## PF3D7_0109200 (Cleavage and polyadenylation specificity factor subunit 5), Plasmodium falciparum

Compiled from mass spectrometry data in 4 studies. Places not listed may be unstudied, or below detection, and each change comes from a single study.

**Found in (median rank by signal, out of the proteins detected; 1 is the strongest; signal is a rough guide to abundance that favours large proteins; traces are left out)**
- cultured cells (Plasmodium falciparum with Homo sapiens) | #1200 of 2600 (1 study)
- cultured cells | #1600 of 3800 (2 studies, 1600 to 1700)
- asexual blood stage (Plasmodium falciparum with Homo sapiens) | #2300 of 5900 (1 study)
- gametocytes | #2500 of 4300 (1 study)